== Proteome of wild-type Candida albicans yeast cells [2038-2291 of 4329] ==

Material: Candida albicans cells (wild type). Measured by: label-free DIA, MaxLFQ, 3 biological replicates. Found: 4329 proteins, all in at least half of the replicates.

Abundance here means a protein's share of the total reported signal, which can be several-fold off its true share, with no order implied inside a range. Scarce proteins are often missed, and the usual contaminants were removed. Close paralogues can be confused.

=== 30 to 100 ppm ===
ABG1 (Protein BIG1); AMO2 (Amine oxidase); ARG1 (Argininosuccinate synthase); ARL1 (Arf family GTPase); ATX1 (Copper metallochaperone); BNA1 (3-hydroxyanthranilate 3,4-dioxygenase); BUD6 (Bud6p); CAALFM_C100660CA (t-SNARE syntaxin); CAALFM_C101190CA (N,N-dimethylaniline monooxygenase); CAALFM_C101210WA (Uncharacterized protein); CAALFM_C101900CA (SUI1 domain-containing protein); CAALFM_C104530CA (tRNA (uracil-O(2)-)-methyltransferase); CAALFM_C107950CA (Ribosomal RNA-processing protein 17); CAALFM_C109790CA (TRAMP complex RNA-binding subunit); CAALFM_C110730WA (Selenoprotein O); CAALFM_C112240CA (Alanine--tRNA ligase); CAALFM_C200060CA (Alpha/beta hydrolase fold-3 domain-containing protein); CAALFM_C200220CA (Transcription initiation factor IIF subunit beta); CAALFM_C204700CA (Uncharacterized protein); CAALFM_C205560WA (NAD-dependent epimerase/dehydratase domain-containing protein).
CAALFM_C207080CA (CBS domain-containing protein); CAALFM_C210170CA (Autophagy-related protein 33); CAALFM_C210820CA (tRNA methylation protein); CAALFM_C303560WA (Aminopeptidase); CAALFM_C305300CA (Bifunctional choline kinase/ethanolamine kinase); CAALFM_C305460WA (Amino acid transporter transmembrane domain-containing protein); CAALFM_C306280WA (L-serine ammonia-lyase); CAALFM_C406790WA (GPN-loop GTPase 3); CAALFM_C500350CA (Type I HSP40 co-chaperone); CAALFM_C502190CA (Mitochondrial 37S ribosomal protein YMR31); CAALFM_C504790CA (Non-structural maintenance of chromosomes element 1 homolog); CAALFM_C600390WA (serine--tRNA ligase); CAALFM_C600400CA (Uncharacterized protein); CAALFM_C604450WA (Obg-like ATPase homolog); CAALFM_C700300WA (Ubiquinone biosynthesis protein); CAALFM_C700380WA (Mitochondrial thiamine pyrophosphate carrier 1); CAALFM_C700780WA (RNA-processing protein); CAALFM_C701210CA (DNA-directed RNA polymerase III subunit); CAALFM_C702470CA (ER membrane protein complex subunit 3); CAALFM_C704260WA (Ribosome dissociation factor GTPase).
CAALFM_C704280CA (catechol O-methyltransferase); CAALFM_CR00310CA (Uncharacterized protein); CAALFM_CR03860CA (Mitochondrial inner membrane i-AAA protease supercomplex subunit MGR3); CAALFM_CR05310WA (AP complex subunit sigma); CAALFM_CR06520CA (Rab family GTPase); CAALFM_CR06680CA (C2H2-type domain-containing protein); CAALFM_CR07460CA (Galactose oxidase); CAALFM_CR08040WA (carnosine N-methyltransferase); CAALFM_CR08430WA (Vacuolar protein 14 C-terminal Fig4-binding domain-containing protein); CAALFM_CR10810CA (Derlin); CAB3 (Phosphopantothenoylcysteine decarboxylase complex subunit); CHO2 (Phosphatidylethanolamine N-methyltransferase); CHS1 (chitin synthase); CHS6 (Chs6p); CHS7 (Chitin synthase export chaperone); CKB2 (Casein kinase II subunit beta); CNH1 (Cnh1p); COX17 (Copper metallochaperone); CUP5 (V-type proton ATPase proteolipid subunit); DAP2 (Dap2p).
DCR1 (ribonuclease III); DOG1 (2-deoxyglucose-6-phosphatase); DPP2 (Phosphatidate phosphatase); DTD2 (D-aminoacyl-tRNA deacylase); EDC3; FET33 (Oxidoreductase); FGR44 (Fgr44p); GAP6 (Amino-acid permease GAP6); GYP1 (Oxidant-induced cell-cycle arrest protein 5); HIP1 (Amino-acid permease GAP3); KIC1 (non-specific serine/threonine protein kinase); KRE6 (Beta-glucan synthesis-associated protein); LEU3 (Leucine-responsive transcriptional regulator); LPT1 (Lysophospholipid acyltransferase); MCD4 (GPI ethanolamine phosphate transferase 1); MSB2 (Msb2p); NAR1 (Cytosolic Fe-S cluster assembly factor NAR1); NCS6 (Cytoplasmic tRNA 2-thiolation protein 1); NOP14 (SnoRNA-binding rRNA-processing protein); NOT5 (General negative regulator of transcription subunit).
NRP1 (Nrp1p); NTH1 (Trehalase); OCH1 (Initiation-specific alpha-1,6-mannosyltransferase); ORM1 (Sphingolipid homeostasis protein); PAPA (Poly(A) polymerase PAPa); PEX19 (Pex19p); PHO15 (4-nitrophenylphosphatase); PLC2 (Plc2p); PPZ1 (Serine/threonine-protein phosphatase); PRO1 (Glutamate 5-kinase); PSP1 (Psp1p); RER2 (Alkyl transferase); RIB5 (Riboflavin synthase); ROT1 (Protein ROT1); RSA3 (Ribosome assembly protein 3); RTK1 (non-specific serine/threonine protein kinase); SKY1 (non-specific serine/threonine protein kinase); SMC1 (Structural maintenance of chromosomes protein); SNU71 (U1 small nuclear ribonucleoprotein component SNU71); SPA2 (Spa2p).
SRP101 (Signal recognition particle receptor subunit alpha homolog); SUV3 (ATP-dependent RNA helicase SUV3, mitochondrial); SWI1 (Swi1p); TFG1 (Transcription initiation factor IIF subunit alpha); TRM10 (tRNA (guanine(9)-N1)-methyltransferase); TYR1 (Prephenate dehydrogenase [NADP(+)]); UBA4 (Adenylyltransferase and sulfurtransferase UBA4); URK1 (Uridine kinase); USO1 (Uso1p); VCX1 (Vacuolar calcium ion transporter); VTI1 (V-SNARE protein); VTS1 (RNA-binding protein VTS1); YVH1 (protein-tyrosine-phosphatase); ZCF39; ZRC1 (Zn(2+) transporter).

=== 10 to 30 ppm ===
ABZ1 (aminodeoxychorismate synthase); ALG11 (GDP-Man:Man(3)GlcNAc(2)-PP-Dol alpha-1,2-mannosyltransferase); ALP1 (Alp1p); APN1 (Apurinic-apyrimidinic endonuclease 1); ATF1 (Atf1p); AVT1 (Avt1p); BLM3 (Blm3p); BOI2 (Boi2p); BUD4 (Bud site selection protein BUD4); CAALFM_C101360CA (Glycogenin glucosyltransferase).
CAALFM_C101580WA (Large ribosomal subunit protein uL13m); CAALFM_C103960CA (FHA domain-containing protein); CAALFM_C104150CA (Nudix hydrolase domain-containing protein); CAALFM_C104200CA (Nucleoporin); CAALFM_C104580CA (Uncharacterized protein); CAALFM_C104620WA (Uncharacterized protein); CAALFM_C104780CA (Protein kinase domain-containing protein); CAALFM_C105190CA (Uncharacterized protein); CAALFM_C105420WA (mRNA-decapping enzyme subunit 1); CAALFM_C107590CA (AP-2 complex subunit alpha).
CAALFM_C110120CA (Transcription initiation factor IIE subunit beta); CAALFM_C111600WA (Svp26p); CAALFM_C200180CA (Uricase); CAALFM_C200190CA (Peroxisome biogenesis protein); CAALFM_C201340WA (Membrane protein PTM1); CAALFM_C204100WA (Uncharacterized protein); CAALFM_C205830CA (Hsp90 cochaperone); CAALFM_C206850WA (Ribosome biogenesis protein SLX9); CAALFM_C209910CA (Dolichyl-diphosphooligosaccharide--protein glycosyltransferase subunit 4); CAALFM_C210700CA (CID domain-containing protein).
CAALFM_C300470WA (Calcineurin-like phosphoesterase domain-containing protein); CAALFM_C301210CA (HMG box domain-containing protein); CAALFM_C301940CA (Uncharacterized protein); CAALFM_C302210CA (Mak10p); CAALFM_C302260CA (Cyclin-dependent serine/threonine protein kinase); CAALFM_C303510CA (Nuclear control of ATPase protein 2); CAALFM_C400230WA (Uncharacterized protein); CAALFM_C403320WA (Uncharacterized protein); CAALFM_C404240CA (Uncharacterized protein); CAALFM_C407130WA (Uncharacterized protein).
CAALFM_C407170CA (Uncharacterized protein); CAALFM_C501090CA (JmjC domain-containing protein); CAALFM_C501430CA (RNA polymerase II-associated protein RBA50); CAALFM_C502020CA (GPN-loop GTPase 2); CAALFM_C502920WA (Trimethyllysine dioxygenase); CAALFM_C502990WA (NADH dehydrogenase [ubiquinone] 1 alpha subcomplex subunit); CAALFM_C503980WA (UspA domain-containing protein); CAALFM_C504620CA (Membrane insertase); CAALFM_C600900CA (Uncharacterized protein); CAALFM_C602680WA (SNAP receptor).
CAALFM_C602960WA (Cysteine synthase); CAALFM_C603460WA (FG-nucleoporin); CAALFM_C603820CA (MoaB/Mog domain-containing protein); CAALFM_C604050WA (E3 ubiquitin-protein ligase listerin); CAALFM_C700330CA (Threonylcarbamoyl-AMP synthase); CAALFM_C700410CA (DH domain-containing protein); CAALFM_C701190WA (5'-(N(7)-methyl 5'-triphosphoguanosine)-(mRNA) diphosphatase); CAALFM_C701500WA (Uncharacterized protein); CAALFM_C701610WA (Cytochrome c oxidase assembly factor 3); CAALFM_C701710WA (Vacuolar sorting protein Vps3844 C-terminal domain-containing protein).
CAALFM_C702080WA (Glutaredoxin domain-containing protein); CAALFM_C703840WA (CCR4-NOT core subunit); CAALFM_C703890CA (B30.2/SPRY domain-containing protein); CAALFM_CR00350WA (Nicotinamide-nucleotide adenylyltransferase); CAALFM_CR01070WA (Uncharacterized protein); CAALFM_CR01410CA (Uncharacterized protein); CAALFM_CR03200CA (Ribonuclease P/MRP protein subunit); CAALFM_CR03360WA (U3 small nucleolar RNA-associated protein 11); CAALFM_CR05500CA (Armadillo-like helical domain-containing protein); CAALFM_CR08590WA (AAA family ATPase).
CAALFM_CR09580CA (Uncharacterized protein); CAALFM_CR09660WA (Cyclin-D1-binding protein 1-like N-terminal domain-containing protein); CAP1 (AP-1-like transcription factor CAP1); CAS4 (Cas4p); CBK1 (Serine/threonine-protein kinase CBK1); CFT1 (Protein CFT1); CLA4 (Serine/threonine-protein kinase CLA4); CUE1 (Coupling of ubiquitin conjugation to ER degradation protein 1); CUP2 (Cup2p); DLD1 (D-lactate dehydrogenase (cytochrome)).
DNF2 (Phospholipid-transporting ATPase); DOA1 (Doa1p); ECM29 (Ecm29p); GDE1 (Glycerophosphocholine phosphodiesterase GDE1); GDS1 (Gds1p); HAL21 (3'(2'),5'-bisphosphate nucleotidase 1); HST2 (NAD-dependent protein deacetylase HST2); HYS2 (DNA-directed DNA polymerase); IPK1 (Inositol-pentakisphosphate 2-kinase); KEL1 (Kel1p).
MGM1 (dynamin GTPase); MHP1 (Mhp1p); MSC7 (Meiotic recombination directing protein); MSM1 (Methionine--tRNA ligase, mitochondrial); MUP1 (Mup1p); NAM2 (leucine--tRNA ligase); NCB2 (Negative cofactor 2 transcription regulator complex subunit); NOP6 (Nop6p); NRI2 (Uncharacterized protein); NUP188 (Nucleoporin NUP188).
OSM2 (Fumarate reductase); PDR17 (SEC14 homolog 3); PEP1 (Type I sorting receptor); PIS1 (CDP-diacylglycerol--inositol 3-phosphatidyltransferase); POM152 (Pom152p); POP2 (CCR4-NOT core DEDD family RNase subunit); PSP2 (RRM domain-containing protein); PST1 (NAD(P)H quinone oxidoreductase PST1); PTC5 (Type 2C protein phosphatase); PTP3 (protein-tyrosine-phosphatase).
PXR1 (Protein PXR1); RAD53 (Serine/threonine-protein kinase RAD53); RFC2 (Replication factor C subunit 2); RHB1 (GTPase); RPB7 (DNA-directed RNA polymerase subunit); RSE1 (Pre-mRNA-splicing factor RSE1); RSM22 (Mitochondrial 37S ribosomal protein RSM22); RTG1 (Rtg1p); RVS167 (Regulator of cytoskeleton and endocytosis RVS167); SAM35 (SAM complex subunit).
SEC2 (Rab guanine nucleotide exchange factor SEC2); SEM1 (26S proteasome complex subunit SEM1); SFH1 (Chromatin structure-remodeling complex subunit SFH1); SKI2 (SKI complex RNA helicase subunit); SLM2 (Phosphatidylinositol 4,5-bisphosphate-binding protein); SNU114 (U5 snRNP GTPase); SPC3 (Signal peptidase subunit 3); SRB5 (Mediator of RNA polymerase II transcription subunit 18); SSK2 (MAP kinase kinase kinase); SSQ1 (Hsp70 family ATPase).
SWI6 (Transcriptional regulator); TIP20 (Tip20p); TPK1 (cAMP-dependent protein kinase); UBC8 (E2 ubiquitin-conjugating protein); UFE1 (Ufe1p); VPS75 (Vacuolar protein sorting-associated protein 75); WSC1 (Wsc1p); YBL053 (Topoisomerase 1-associated factor 1); YVC1 (Calcium channel YVC1).